## Plasmodium falciparum PF3D7_1021200 (Uncharacterized protein)

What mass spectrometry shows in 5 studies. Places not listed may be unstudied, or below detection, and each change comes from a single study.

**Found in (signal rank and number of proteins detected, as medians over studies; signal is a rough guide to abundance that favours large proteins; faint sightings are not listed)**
  gametocytes — rank 1000 of 4300 (1 study)
  stage V gametocytes — rank 1400 of 2300 (1 study)
  cultured cells — rank 2200 of 3900 (2 studies, 2100 to 2300)
  asexual blood stage (Plasmodium falciparum with Homo sapiens) — rank 2900 of 5900 (1 study)

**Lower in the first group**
  GID1 knockout vs wild type [Plasmodium falciparum parasites in cultured human red blood cells, whole cell lysate]: 1.7× (n=5)
  GID2 knockout vs wild type [Plasmodium falciparum parasites in cultured human red blood cells, whole cell lysate]: 2.6× (n=5)
  DPL deletion vs wild type, day 6 [Plasmodium falciparum IGP2 gametocytes in cultured human red blood cells]: 1.7× (n=4)
  DPL deletion vs wild type, day 9 [Plasmodium falciparum IGP2 gametocytes in cultured human red blood cells]: 2.4× (n=4)
  DPL deletion vs wild type, day 12 [Plasmodium falciparum IGP2 gametocytes in cultured human red blood cells]: 3.6× (n=4)

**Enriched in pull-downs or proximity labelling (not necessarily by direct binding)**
  SPM3-BirA*-GFP pull-down vs parental control pull-down [streptavidin pull-downs from Plasmodium falciparum 3D7-iGP stage III gametocytes grown in human erythrocytes]: 2.2× (n=3)